Proteome of dissociated forebrain cells from unexposed adult male C57BL/6 mice [1-204 of 7557]

These mice are the control group of a 'triple-hit' model of neurodevelopmental disorder risk. The other groups combine maternal social stress before conception, a maternal high-fat diet in pregnancy and a juvenile immune challenge with poly(I:C), a synthetic double-stranded RNA that mimics viral infection. These male offspring had none of the three exposures. After perfusion, the forebrain (cortex, striatum, thalamus, hypothalamus and midbrain, without cerebellum or olfactory bulbs) was enzymatically dissociated into a single-cell suspension, and the cells were lysed for proteomics.

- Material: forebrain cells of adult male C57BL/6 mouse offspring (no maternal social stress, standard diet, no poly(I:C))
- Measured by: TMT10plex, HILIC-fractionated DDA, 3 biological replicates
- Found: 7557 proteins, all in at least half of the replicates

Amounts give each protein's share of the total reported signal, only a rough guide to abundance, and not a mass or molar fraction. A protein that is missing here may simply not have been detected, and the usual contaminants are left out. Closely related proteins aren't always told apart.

Sptan1: 0.68%; Sptbn1: 0.45%; Plec: 0.45%; H1-3: 0.44%; Dync1h1: 0.42%; Myh9: 0.41%; H4c1: 0.35%; H2bc12/H2bc7/H2bc3/…: 0.32%; Eef1a1: 0.3%; Hspa8: 0.3%; Ahnak: 0.29%; Calr: 0.29%; Hsp90b1: 0.29%; Cnp: 0.29%; Atp5f1a: 0.28%; Hsp90ab1: 0.28%; Eno1: 0.27%.
Flna: 0.27%; Macf1: 0.26%; Canx: 0.26%; Syne1: 0.24%; Actg1: 0.24%; Pkm: 0.24%; Nefm: 0.21%; Atp1a2: 0.2%; Tln1: 0.2%; Plp1: 0.2%; H3c2/H3c1: 0.2%; Aco2: 0.2%; Msn: 0.2%; Cltc: 0.2%; Flnb: 0.19%; Tpm1: 0.18%; Rrbp1: 0.18%.
Pdia3: 0.18%; Actn4: 0.18%; Vcl: 0.18%; Vcp: 0.18%; Fasn: 0.18%; Anxa5: 0.18%; Hk1: 0.18%; Ncl: 0.17%; Aldh2: 0.17%; Gpd2: 0.17%; Mbp: 0.17%; Dpysl2: 0.17%; Gstm1: 0.16%; Nefl: 0.16%; Hspa4: 0.16%; Hspa5: 0.16%; Hbb-bs: 0.15%.
Prdx1: 0.15%; Immt: 0.15%; Hnrnpa2b1: 0.15%; Ckb: 0.15%; Lmnb1: 0.15%; Uba1: 0.15%; Pygm: 0.15%; Tuba1a/Tuba3a: 0.15%; Tkt: 0.15%; Vim: 0.15%; Atp5f1b: 0.14%; Gfap: 0.14%; Myh10: 0.14%; Got2: 0.14%; Lmna: 0.14%; Nefh: 0.14%; Map1b: 0.14%.
Map1a: 0.14%; Gpi: 0.14%; Iqgap1: 0.14%; Hadha: 0.14%; Epb41l2: 0.14%; Anxa2: 0.14%; Ina: 0.13%; Pgk1: 0.13%; Utrn: 0.13%; P4hb: 0.13%; Hsp90aa1: 0.13%; Numa1: 0.13%; Eef2: 0.13%; Tjp1: 0.13%; Pdia4: 0.13%; Tpr: 0.13%; Rab1a: 0.13%.
Hspa9: 0.12%; Vdac1: 0.12%; Anxa6: 0.12%; Hspd1: 0.12%; Lamc1: 0.12%; Prpf8: 0.12%; Tpm3: 0.12%; Anxa3: 0.11%; Mdh2: 0.11%; Ezr: 0.11%; Ap1b1: 0.11%; Aldoa: 0.11%; Npepps: 0.11%; Rps27a: 0.11%; Aldh1l1: 0.11%; Ppia: 0.11%; Lama2: 0.11%.
Gapdh: 0.11%; Slc25a5: 0.11%; Mdh1: 0.11%; Cs: 0.11%; Kif5b: 0.11%; Hmgb1: 0.11%; Prdx6: 0.11%; Glud1: 0.1%; Hmgn5: 0.1%; Taldo1: 0.1%; Snrnp200: 0.1%; Eea1: 0.1%; Nsf: 0.1%; Myo6: 0.1%; Ndufs1: 0.1%; Pfkm: 0.1%; Sucla2: 0.1%.
Hp1bp3: 0.1%; Hnrnpu: 0.1%; Ephx1: 0.098%; Dst: 0.098%; Top2b: 0.098%; Pgm1: 0.097%; Slc3a2: 0.097%; Hnrnpk: 0.097%; Crocc: 0.096%; Ank2: 0.096%; H2ac15: 0.096%; Atp2a2: 0.096%; Gdi2: 0.095%; Aldh6a1: 0.095%; H1-5: 0.095%; Rdx: 0.094%; Slc12a2: 0.094%.
Cct8: 0.093%; Tubb4a: 0.093%; Tppp: 0.093%; Cfl1: 0.092%; Atp1a1: 0.092%; Pygb: 0.092%; Hnrnpr: 0.091%; Krt8: 0.091%; Aldoc: 0.091%; Sfpq: 0.09%; Basp1: 0.09%; Stxbp1: 0.09%; Ranbp2: 0.09%; Atp1b1: 0.089%; Psat1: 0.089%; Ctsd: 0.089%; Lmnb2: 0.089%.
Got1: 0.089%; Stip1: 0.089%; Gap43: 0.089%; Aldh7a1: 0.088%; Myh14: 0.088%; Ran: 0.087%; Acadl: 0.087%; Hadhb: 0.087%; Hnrnpc: 0.087%; Wdr1: 0.087%; Gsn: 0.087%; Cald1: 0.086%; Dnm1: 0.086%; Atp6v1a: 0.086%; Hnrnpa3: 0.086%; Lta4h: 0.086%; Eprs1: 0.086%.
Ldhb: 0.085%; Cavin1: 0.084%; Map4: 0.083%; Pdcd6ip: 0.083%; Glul: 0.083%; Macroh2a1: 0.083%; Anp32a: 0.082%; Ctnna1: 0.081%; Cand1: 0.081%; Ywhaz: 0.081%; Crocc2: 0.081%; Ogdh: 0.081%; Snd1: 0.081%; Idh2: 0.081%; Lap3: 0.08%; Atp2b2: 0.08%; Ap2a1: 0.08%.
Opa1: 0.08%; Hnrnpul2: 0.08%; Eif4a1: 0.08%; Prdx5: 0.079%; Tagln: 0.079%; Actn1: 0.079%; Rpn1: 0.079%; Ddx5: 0.079%; Ldha: 0.078%; Serpinb1a: 0.078%; Psme1: 0.078%; Mylk: 0.078%; Ywhae: 0.078%; Eif3a: 0.077%; Synj1: 0.077%; Gstm5: 0.077%; Atp1a3: 0.076%.

Large cytoskeletal and membrane-scaffold proteins lead the list, including non-erythroid spectrins, plectin, dynein heavy chain, filamins, talin and vinculin, alongside histones and chaperones. Cnp, Plp1 and Mbp point to myelin and oligodendrocytes. Enzymatic dissociation tends to lose fine neuronal processes, so this cell suspension probably under-represents synaptic proteins compared with intact forebrain tissue.